## IGF2BP2-associated proteins in uninfected human Huh7.5 hepatoma cells: HA-IGF2BP2 pull-down versus empty-vector control

Huh7.5 hepatoma cells stably expressing HA-tagged IGF2BP2, or carrying an empty lentiviral vector, were left uninfected, lysed in mild detergent and subjected to anti-HA immunoprecipitation. IGF2BP2 is an RNA-binding protein that governs the fate of cellular mRNAs and has been identified as a host factor for Zika virus RNA replication. Lysates were not treated with RNase, so co-purifying proteins may be bridged by RNA as well as bound directly.

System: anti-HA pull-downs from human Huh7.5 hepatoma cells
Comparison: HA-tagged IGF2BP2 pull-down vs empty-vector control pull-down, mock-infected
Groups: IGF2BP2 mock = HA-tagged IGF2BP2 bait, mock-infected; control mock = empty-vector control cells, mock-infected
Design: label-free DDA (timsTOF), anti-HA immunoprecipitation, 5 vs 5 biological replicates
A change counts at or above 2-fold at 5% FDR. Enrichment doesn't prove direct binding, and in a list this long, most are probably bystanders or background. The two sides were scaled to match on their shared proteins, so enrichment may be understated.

Of 795 proteins tested, 262 were enriched.

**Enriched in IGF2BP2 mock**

| Symbol | Protein | Fold change | q |
| --- | --- | --- | --- |
| IGF2BP2 | Insulin-like growth factor 2 mRNA-binding protein 2 | 2300-fold | 2e-06 |
| LARP1 | La-related protein 1 | 180-fold | 6e-05 |
| IGF2BP3 | Insulin-like growth factor 2 mRNA-binding protein 3 | 180-fold | 2e-05 |
| DAP3 | Small ribosomal subunit protein mS29 | 170-fold | 5e-05 |
| NCL | Nucleolin | 120-fold | 0.0004 |
| MOV10 | Helicase MOV-10 | 120-fold | 2e-05 |
| MRPS7 | Small ribosomal subunit protein uS7m | 100-fold | 0.0001 |
| HNRNPD | Heterogeneous nuclear ribonucleoprotein D0 | 94-fold | 0.0002 |
| HNRNPR | Heterogeneous nuclear ribonucleoprotein R | 92-fold | 4e-05 |
| RPS3A | Small ribosomal subunit protein eS1 | 92-fold | 7e-05 |
| IGF2BP1 | Insulin-like growth factor 2 mRNA-binding protein 1 | 90-fold | 3e-05 |
| SYNCRIP | Heterogeneous nuclear ribonucleoprotein Q | 87-fold | 2e-06 |
| UPF1 | Regulator of nonsense transcripts 1 | 83-fold | 7e-05 |
| DHX30 | ATP-dependent RNA helicase DHX30 | 82-fold | 2e-06 |
| MATR3 | Matrin-3 | 66-fold | 7e-06 |
| HNRNPAB | Heterogeneous nuclear ribonucleoprotein A/B | 64-fold | 0.0002 |
| XRCC6 | X-ray repair cross-complementing protein 6 | 59-fold | 3e-05 |
| RPL3 | Large ribosomal subunit protein uL3 | 53-fold | 7e-05 |
| XRCC5 | X-ray repair cross-complementing protein 5 | 52-fold | 0.004 |
| ILF3 | Interleukin enhancer-binding factor 3 | 51-fold | 0.001 |
| HNRNPL | Heterogeneous nuclear ribonucleoprotein L | 49-fold | 6e-08 |
| HNRNPA0 | Heterogeneous nuclear ribonucleoprotein A0 | 48-fold | 7e-05 |
| YBX1 | Y-box-binding protein 1 | 43-fold | 1e-05 |
| RPL6 | Large ribosomal subunit protein eL6 | 35-fold | 7e-05 |
| RALY | RNA-binding protein Raly | 35-fold | 5e-05 |
| RBMX | RNA-binding motif protein, X chromosome | 35-fold | 0.0002 |
| RPL4 | Large ribosomal subunit protein uL4 | 35-fold | 2e-05 |
| NCBP1 | Nuclear cap-binding protein subunit 1 | 33-fold | 0.001 |
| RPS6 | Small ribosomal subunit protein eS6 | 31-fold | 0.0002 |
| RPL8 | Large ribosomal subunit protein uL2 | 30-fold | 0.0002 |
| RPL31 | Large ribosomal subunit protein eL31 | 29-fold | 0.001 |
| ADAR | Double-stranded RNA-specific adenosine deaminase | 29-fold | 0.0002 |
| ELAVL1 | ELAV-like protein 1 | 28-fold | 5e-05 |
| CAPRIN1 | Caprin-1 | 26-fold | 0.009 |
| KPNA2 | Importin subunit alpha-1 | 26-fold | 0.0002 |
| RPL7A | Large ribosomal subunit protein eL8 | 25-fold | 0.002 |
| RPLP2 | Large ribosomal subunit protein P2 | 24-fold | 2e-05 |
| RPS8 | Small ribosomal subunit protein eS8 | 24-fold | 0.0004 |
| PABPC1 | Polyadenylate-binding protein 1 | 23-fold | 2e-05 |
| RPL10/RPL10L | Large ribosomal subunit protein uL16 | 22-fold | 0.001 |
| HNRNPA1/HNRNPA1L2 | Heterogeneous nuclear ribonucleoprotein A1 | 21-fold | 5e-05 |
| G3BP2 | Ras GTPase-activating protein-binding protein 2 | 21-fold | 0.003 |
| RPL27 | Large ribosomal subunit protein eL27 | 20-fold | 0.0001 |
| RTRAF | RNA transcription, translation and transport factor protein | 20-fold | 0.002 |
| HNRNPK | Heterogeneous nuclear ribonucleoprotein K | 20-fold | 2e-06 |
| PTBP1 | Polypyrimidine tract-binding protein 1 | 20-fold | 2e-06 |
| KHSRP | Far upstream element-binding protein 2 | 20-fold | 0.001 |
| RPS9 | Small ribosomal subunit protein uS4 | 19-fold | 0.0002 |
| RPL23A | Large ribosomal subunit protein uL23 | 19-fold | 0.005 |
| RPL24 | Large ribosomal subunit protein eL24 | 18-fold | 0.002 |
| RPL13 | Large ribosomal subunit protein eL13 | 18-fold | 9e-05 |
| PABPC4 | Polyadenylate-binding protein 4 | 17-fold | 0.001 |
| CPSF2 | Cleavage and polyadenylation specificity factor subunit 2 | 17-fold | 0.001 |
| DHX9 | ATP-dependent RNA helicase A | 17-fold | 0.0004 |
| RPL7 | Large ribosomal subunit protein uL30 | 16-fold | 7e-05 |
| RPS26/RPS26P11 | Small ribosomal subunit protein eS26 | 14-fold | 0.03 |
| RPS15 | Small ribosomal subunit protein uS19 | 14-fold | 0.0004 |
| RPS13 | Small ribosomal subunit protein uS15 | 14-fold | 0.0002 |
| RPS2 | Small ribosomal subunit protein uS5 | 13-fold | 0.0001 |
| RPL15 | Large ribosomal subunit protein eL15 | 13-fold | 0.0001 |
| HNRNPDL | Heterogeneous nuclear ribonucleoprotein D-like | 12-fold | 0.0004 |
| HNRNPA3 | Heterogeneous nuclear ribonucleoprotein A3 | 12-fold | 6e-05 |
| RPS24 | Small ribosomal subunit protein eS24 | 12-fold | 0.02 |
| MTREX | Exosome RNA helicase MTR4 | 12-fold | 0.003 |
| HNRNPC/HNRNPCL1/HNRNPCL3/… | Heterogeneous nuclear ribonucleoproteins C1/C2 | 12-fold | 5e-05 |
| ILF2 | Interleukin enhancer-binding factor 2 | 12-fold | 5e-05 |
| FBL | rRNA 2'-O-methyltransferase fibrillarin | 12-fold | 0.0004 |
| KHDRBS1 | KH domain-containing, RNA-binding, signal transduction-associated protein 1 | 12-fold | 1e-05 |
| HNRNPU | Heterogeneous nuclear ribonucleoprotein U | 12-fold | 2e-05 |
| DDX6 | Probable ATP-dependent RNA helicase DDX6 | 11-fold | 0.0005 |
| DDX1 | ATP-dependent RNA helicase DDX1 | 11-fold | 0.01 |
| CPSF1 | Cleavage and polyadenylation specificity factor subunit 1 | 9.9-fold | 0.006 |
| RPL27A | Large ribosomal subunit protein uL15 | 9.6-fold | 0.004 |
| SF3B1 | Splicing factor 3B subunit 1 | 9.5-fold | 0.01 |
| RPL17 | Large ribosomal subunit protein uL22 | 9.5-fold | 0.0002 |
| DDX18 | ATP-dependent RNA helicase DDX18 | 9-fold | 0.007 |
| DDX17 | Probable ATP-dependent RNA helicase DDX17 | 8.9-fold | 0.0007 |
| RPL18A | Large ribosomal subunit protein eL20 | 8.6-fold | 0.004 |
| HNRNPA2B1 | Heterogeneous nuclear ribonucleoproteins A2/B1 | 8.6-fold | 0.0001 |
| EIF4A3 | Eukaryotic initiation factor 4A-III | 8-fold | 0.0002 |
| SRSF3 | Serine/arginine-rich splicing factor 3 | 7.9-fold | 4e-05 |
| HNRNPF | Heterogeneous nuclear ribonucleoprotein F | 7.8-fold | 0.005 |
| RPL14 | Large ribosomal subunit protein eL14 | 7.8-fold | 0.004 |
| ZNF326 | DBIRD complex subunit ZNF326 | 7.8-fold | 0.005 |
| MRPL11 | Large ribosomal subunit protein uL11m | 7.4-fold | 0.02 |
| DHX15 | ATP-dependent RNA helicase DHX15 | 7-fold | 0.002 |
| LARP4 | La-related protein 4 | 6.7-fold | 0.005 |
| RPS4X | Small ribosomal subunit protein eS4, X isoform | 6.7-fold | 0.002 |
| SF3B2 | Splicing factor 3B subunit 2 | 6.5-fold | 0.04 |
| SERBP1 | SERPINE1 mRNA-binding protein 1 | 6.4-fold | 0.001 |
| RPL23 | Large ribosomal subunit protein uL14 | 6.2-fold | 0.02 |
| U2SURP | U2 snRNP-associated SURP motif-containing protein | 5.7-fold | 0.05 |
| RPL10A | Large ribosomal subunit protein uL1 | 5.4-fold | 0.0004 |
| RPS12 | Small ribosomal subunit protein eS12 | 5.1-fold | 0.005 |
| TRIM28 | Transcription intermediary factor 1-beta | 5.1-fold | 0.04 |
| RPL35 | Large ribosomal subunit protein uL29 | 5-fold | 0.03 |
| SRSF7 | Serine/arginine-rich splicing factor 7 | 4.8-fold | 0.02 |
| RPS11 | Small ribosomal subunit protein uS17 | 4.5-fold | 0.005 |
| NPM1 | Nucleophosmin | 4.5-fold | 0.005 |
| MCM5 | DNA replication licensing factor MCM5 | 4.4-fold | 0.02 |
| HNRNPM | Heterogeneous nuclear ribonucleoprotein M | 4.2-fold | 0.0004 |
| TARDBP | TAR DNA-binding protein 43 | 4.2-fold | 0.009 |
| CCAR2 | Cell cycle and apoptosis regulator protein 2 | 4.2-fold | 0.002 |
| PSMC2 | 26S proteasome regulatory subunit 7 | 3.9-fold | 0.005 |
| RPL30 | Large ribosomal subunit protein eL30 | 3.8-fold | 0.02 |
| SLC25A10 | Mitochondrial dicarboxylate carrier | 3.7-fold | 0.03 |
| RPS14 | Small ribosomal subunit protein uS11 | 3.7-fold | 0.004 |
| EIF4E | Eukaryotic translation initiation factor 4E | 3.7-fold | 0.004 |
| RPS20 | Small ribosomal subunit protein uS10 | 3.4-fold | 0.006 |
| RTCB | RNA-splicing ligase RtcB homolog | 3.4-fold | 0.003 |
| DDX5 | Probable ATP-dependent RNA helicase DDX5 | 3.1-fold | 0.009 |
| RPL11 | Large ribosomal subunit protein uL5 | 2.8-fold | 0.03 |
| PCBP2 | Poly(rC)-binding protein 2 | 2.8-fold | 0.006 |
| RPS15A | Small ribosomal subunit protein uS8 | 2.8-fold | 0.02 |
| RPS27L | Ribosomal protein eS27-like | 2.7-fold | 0.02 |
| DDX3X/DDX3Y | ATP-dependent RNA helicase DDX3X | 2.6-fold | 0.02 |
| HNRNPH1 | Heterogeneous nuclear ribonucleoprotein H | 2.5-fold | 0.002 |
| RPS10 | Small ribosomal subunit protein eS10 | 2.4-fold | 0.04 |
| RPS16 | Small ribosomal subunit protein uS9 | 2.3-fold | 0.04 |

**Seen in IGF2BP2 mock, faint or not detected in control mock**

| Gene name | Protein | Replicates detected |
| --- | --- | --- |
| DDX21 | Nucleolar RNA helicase 2 | 5/5 |
| MRPS16 | Small ribosomal subunit protein bS16m | 5/5 |
| MRPS9 | Small ribosomal subunit protein uS9m | 5/5 |
| MRPS31 | Small ribosomal subunit protein mS31 | 5/5 |
| MRPS22 | Small ribosomal subunit protein mS22 | 5/5 |
| L1RE1 | LINE-1 retrotransposable element ORF1 protein | 5/5 |
| RPL28 | Large ribosomal subunit protein eL28 | 5/5 |
| MRPS18B | Small ribosomal subunit protein mS40 | 5/5 |
| H0YC42 | Tumor protein D52 | 5/5 |
| MRPS34 | Small ribosomal subunit protein mS34 | 5/5 |
| XRN2 | 5'-3' exoribonuclease 2 | 5/5 |
| MRPS5 | Small ribosomal subunit protein uS5m | 5/5 |
| ZFR | Zinc finger RNA-binding protein | 5/5 |
| MRPS23 | Small ribosomal subunit protein mS23 | 5/5 |
| MRPS2 | Small ribosomal subunit protein uS2m | 5/5 |
| SRSF10 | Serine/arginine-rich splicing factor 10 | 5/5 |
| LIN28B | Protein lin-28 homolog B | 5/5 |
| MRPS26 | Small ribosomal subunit protein mS26 | 5/5 |
| MRPS35 | Small ribosomal subunit protein mS35 | 5/5 |
| MRPS25 | Small ribosomal subunit protein mS25 | 5/5 |
| QKI | KH domain-containing RNA-binding protein QKI | 5/5 |
| POLRMT | DNA-directed RNA polymerase, mitochondrial | 4/5 |
| MRPL3 | Large ribosomal subunit protein uL3m | 5/5 |
| YBX3 | Y-box-binding protein 3 | 5/5 |
| MRPL23 | Large ribosomal subunit protein uL23m | 5/5 |
| PABPN1 | Polyadenylate-binding protein 2 | 5/5 |
| MRPS28 | Small ribosomal subunit protein bS1m | 5/5 |
| RPL35A | Large ribosomal subunit protein eL33 | 4/5 |
| ZCCHC3 | Zinc finger CCHC domain-containing protein 3 | 5/5 |
| A1CF | APOBEC1 complementation factor | 5/5 |
| MRPS27 | Small ribosomal subunit protein mS27 | 5/5 |
| MRPL1 | Large ribosomal subunit protein uL1m | 5/5 |
| MRPS6 | Small ribosomal subunit protein bS6m | 5/5 |
| CDKN2AIPNL | CDKN2AIP N-terminal-like protein | 5/5 |
| MRPS11 | Small ribosomal subunit protein uS11m | 5/5 |
| MRPL13 | Large ribosomal subunit protein uL13m | 5/5 |
| MRPS14 | Small ribosomal subunit protein uS14m | 5/5 |
| SUGP2 | SURP and G-patch domain-containing protein 2 | 5/5 |
| MSI2 | RNA-binding protein Musashi homolog 2 | 5/5 |
| MRPL19 | Large ribosomal subunit protein bL19m | 5/5 |
| STAU2 | Double-stranded RNA-binding protein Staufen homolog 2 | 4/5 |
| RPL34 | Large ribosomal subunit protein eL34 | 4/5 |
| RFC2 | Replication factor C subunit 2 | 4/5 |
| MRPL4 | Large ribosomal subunit protein uL4m | 5/5 |
| PTCD3 | Small ribosomal subunit protein mS39 | 5/5 |
| MRPL50 | Large ribosomal subunit protein mL50 | 5/5 |
| RPL36 | Large ribosomal subunit protein eL36 | 5/5 |
| ATXN2L | Ataxin-2-like protein | 5/5 |
| STAU1 | Double-stranded RNA-binding protein Staufen homolog 1 | 5/5 |
| MRPS21 | Small ribosomal subunit protein bS21m | 5/5 |
| NUFIP2 | FMR1-interacting protein NUFIP2 | 5/5 |
| ZC3HAV1 | Zinc finger CCCH-type antiviral protein 1 | 5/5 |
| STRBP | Spermatid perinuclear RNA-binding protein | 5/5 |
| RPL13A | Large ribosomal subunit protein uL13 | 4/5 |
| PTBP3 | Polypyrimidine tract-binding protein 3 | 5/5 |
| MRPS17 | Small ribosomal subunit protein uS17m | 5/5 |
| HNRNPLL | Heterogeneous nuclear ribonucleoprotein L-like | 5/5 |
| MRPS10 | Small ribosomal subunit protein uS10m | 5/5 |
| RSL1D1 | Ribosomal L1 domain-containing protein 1 | 5/5 |
| MRPS33 | Small ribosomal subunit protein mS33 | 5/5 |
| MRPL49 | Large ribosomal subunit protein mL49 | 5/5 |
| MRPL41 | Large ribosomal subunit protein mL41 | 5/5 |
| HP1BP3 | Heterochromatin protein 1-binding protein 3 | 4/5 |
| SSB | Lupus La protein | 5/5 |
| GADD45GIP1 | Large ribosomal subunit protein mL64 | 5/5 |
| PRRC2C | Protein PRRC2C | 4/5 |
| MRPL57 | Large ribosomal subunit protein mL63 | 5/5 |
| MRPL40 | Large ribosomal subunit protein mL40 | 4/5 |
| RBM47 | RNA-binding protein 47 | 5/5 |
| TRIM71 | E3 ubiquitin-protein ligase TRIM71 | 5/5 |
| SF3B6 | Splicing factor 3B subunit 6 | 4/5 |
| ZCCHC8 | Zinc finger CCHC domain-containing protein 8 | 5/5 |
| MRPL45 | Large ribosomal subunit protein mL45 | 5/5 |
| MRPL39 | Large ribosomal subunit protein mL39 | 5/5 |
| MRPL17 | Large ribosomal subunit protein bL17m | 5/5 |
| MRPL58 | Large ribosomal subunit protein mL62 | 4/5 |
| MTERF3 | Transcription termination factor 3, mitochondrial | 5/5 |
| PRRC2A | Protein PRRC2A | 4/5 |
| MRPL24 | Large ribosomal subunit protein uL24m | 5/5 |
| MRPL22 | Large ribosomal subunit protein uL22m | 5/5 |
| MRPL9 | Large ribosomal subunit protein bL9m | 5/5 |
| MSI1 | RNA-binding protein Musashi homolog 1 | 4/5 |
| MRPL2 | Large ribosomal subunit protein uL2m | 5/5 |
| NOL6 | Nucleolar protein 6 | 4/5 |
| MRPL38 | Large ribosomal subunit protein mL38 | 5/5 |
| MRPL52 | Large ribosomal subunit protein mL52 | 5/5 |
| MRPS15 | Small ribosomal subunit protein uS15m | 5/5 |
| MRPL44 | Large ribosomal subunit protein mL44 | 5/5 |
| DHX36 | ATP-dependent DNA/RNA helicase DHX36 | 5/5 |
| MRPL21 | Large ribosomal subunit protein bL21m | 5/5 |
| MRPS18C | Small ribosomal subunit protein bS18m | 4/5 |
| TRA2A | Transformer-2 protein homolog alpha | 5/5 |
| SAFB | Scaffold attachment factor B1 | 5/5 |
| MRPL27 | Large ribosomal subunit protein bL27m | 5/5 |
| DDX47 | Probable ATP-dependent RNA helicase DDX47 | 4/5 |
| MRPS30 | Large ribosomal subunit protein mL65 | 5/5 |
| PRKRA | Interferon-inducible double-stranded RNA-dependent protein kinase activator A | 5/5 |
| POP1 | Ribonucleases P/MRP protein subunit POP1 | 4/5 |
| RNMT | mRNA cap guanine-N(7) methyltransferase | 4/5 |
| CPSF3 | Cleavage and polyadenylation specificity factor subunit 3 | 5/5 |
| CHTOP | Chromatin target of PRMT1 protein | 5/5 |
| ZC3H11A | Zinc finger CCCH domain-containing protein 11A | 5/5 |
| PURA | Transcriptional activator protein Pur-alpha | 4/5 |
| NGRN | Neugrin | 4/5 |
| MRPL15 | Large ribosomal subunit protein uL15m | 5/5 |
| MRPL47 | Large ribosomal subunit protein uL29m | 5/5 |
| LSM12 | Protein LSM12 | 4/5 |
| EIF4G1 | Eukaryotic translation initiation factor 4 gamma 1 | 5/5 |
| ATXN2 | Ataxin-2 | 5/5 |
| FASTKD2 | FAST kinase domain-containing protein 2, mitochondrial | 4/5 |
| SLTM | SAFB-like transcription modulator | 5/5 |
| MRPL32 | Large ribosomal subunit protein bL32m | 4/5 |
| MRPL37 | Large ribosomal subunit protein mL37 | 5/5 |
| RBMS1 | RNA-binding motif, single-stranded-interacting protein 1 | 4/5 |
| RRS1 | Ribosome biogenesis regulatory protein homolog | 4/5 |
| RBM42 | RNA-binding protein 42 | 4/5 |
| DDX28 | Probable ATP-dependent RNA helicase DDX28 | 5/5 |
| SPATS2L | SPATS2-like protein | 4/5 |
| MRPL43 | Large ribosomal subunit protein mL43 | 4/5 |
| MRPL16 | Large ribosomal subunit protein uL16m | 5/5 |
| MRPS24 | Small ribosomal subunit protein uS3m | 5/5 |
| USP10 | Ubiquitin carboxyl-terminal hydrolase 10 | 4/5 |
| NOP10 | H/ACA ribonucleoprotein complex subunit 3 | 4/5 |
| RPS21 | Small ribosomal subunit protein eS21 | 4/5 |
| MRPL51 | Large ribosomal subunit protein mL51 | 4/5 |
| PWP1 | Periodic tryptophan protein 1 homolog | 4/5 |
| PUM1 | Pumilio homolog 1 | 5/5 |
| TRUB2 | Pseudouridylate synthase TRUB2, mitochondrial | 4/5 |
| MRPL14 | Large ribosomal subunit protein uL14m | 5/5 |
| MRPL46 | Large ribosomal subunit protein mL46 | 5/5 |
| LARP4B | La-related protein 4B | 4/5 |
| RBM45 | RNA-binding protein 45 | 5/5 |
| PPAN | Suppressor of SWI4 1 homolog | 4/5 |
| GRWD1 | Glutamate-rich WD repeat-containing protein 1 | 4/5 |
| FMR1 | Fragile X messenger ribonucleoprotein 1 | 4/5 |
| RPUSD4 | Pseudouridylate synthase RPUSD4, mitochondrial | 4/5 |
| NOA1 | Nitric oxide-associated protein 1 | 4/5 |
| DIMT1 | Dimethyladenosine transferase | 4/5 |
| NOP2 | 28S rRNA (cytosine(4447)-C(5))-methyltransferase | 4/5 |
| CDC40 | Pre-mRNA-processing factor 17 | 4/5 |
| MRPL48 | Large ribosomal subunit protein mL48 | 4/5 |
| DKC1 | H/ACA ribonucleoprotein complex subunit DKC1 | 5/5 |
| RRP7A | Ribosomal RNA-processing protein 7 homolog A | 4/5 |

The enriched proteins are dominated by RNA-binding proteins, including the paralogues IGF2BP1 and IGF2BP3, YBX1, LARP1, MOV10, UPF1 and several hnRNPs, which matches the known IGF2BP mRNP. Many cytosolic and mitochondrial ribosomal proteins also co-purify, probably through shared mRNAs rather than direct contact with the bait.